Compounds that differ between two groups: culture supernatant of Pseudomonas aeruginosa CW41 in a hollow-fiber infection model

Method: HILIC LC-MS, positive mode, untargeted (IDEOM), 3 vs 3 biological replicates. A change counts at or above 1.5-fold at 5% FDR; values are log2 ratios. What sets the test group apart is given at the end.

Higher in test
beta-Alanylarginine: +3.0, 3/3 agree; Lysyl-lysine: +3.0, 3/3 agree; Isoleucyl-Arginine: +2.9, 3/3 agree; Kyotorphin: +2.9, 3/3 agree; Prolyl-Arginine: +2.9, 3/3 agree; Valyl-Arginine: +2.8, 3/3 agree; Citrulline: +2.8, 3/3 agree; Phenylalanyl-arginine: +2.7, 3/3 agree; Threoninyl-Arginine: +2.4, 3/3 agree; Serylarginine: +2.4, 3/3 agree.
Aminocaproamide: +2.0, 3/3 agree; Glycyl-arginine: +1.6, 3/3 agree; Phosphorylcholine: +1.5, 3/3 agree; Uracil: +1.0, 3/3 agree; 3-Amino-2-piperidone: +0.8, 3/3 agree; Isoleucyl-phenylalanine: +0.8, 3/3 agree; Threo-tetruronic acid: +0.8, 3/3 agree; Leucyl-Lysine: +0.7, 3/3 agree; Leucyl-Leucine: +0.7, 3/3 agree; Lysyl-valine: +0.7, 3/3 agree.
Lysyl-phenylalanine: +0.6, 3/3 agree; N-Acetylglucosamine: +0.6, 3/3 agree.

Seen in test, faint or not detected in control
N2-Succinylornithine: 3/3 replicates.

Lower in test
Urocanic acid: -2.1, 3/3 agree; Pipecolic acid: -0.9, 3/3 agree; N-Acetyllysine: -0.9, 3/3 agree; Glutaminylproline: -0.7, 3/3 agree.

The two groups: ceftolozane/tazobactam 4.5 g/day vs untreated, at 47 h. A hypermutable, multidrug-resistant clinical isolate of Pseudomonas aeruginosa was grown for several days in a hollow-fiber infection model, where fresh Mueller-Hinton broth flows past bacteria held inside the cartridge. Ceftolozane/tazobactam, a cephalosporin combined with a beta-lactamase inhibitor, was given as a continuous infusion simulating 4.5 g/day, which reaches concentrations expected in lung lining fluid of cystic fibrosis patients. The culture supernatant (the metabolic footprint) was profiled after 47 h of treatment and compared with untreated cultures sampled at the same time. The footprint reflects both what the bacteria take up from the medium and what they release.

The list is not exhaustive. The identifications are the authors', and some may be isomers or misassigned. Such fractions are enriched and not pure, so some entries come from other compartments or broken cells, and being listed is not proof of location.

Many dipeptides containing arginine, including Ile-Arg, Pro-Arg, Val-Arg, Phe-Arg and Tyr-Arg (kyotorphin), are several-fold higher in treated supernatant, together with citrulline. This fits reduced consumption of medium peptides by a bacterial population that the drug has killed. Urocanic acid, a product of histidine breakdown, is lower, and all identifications rest on accurate mass and retention time, so some are putative.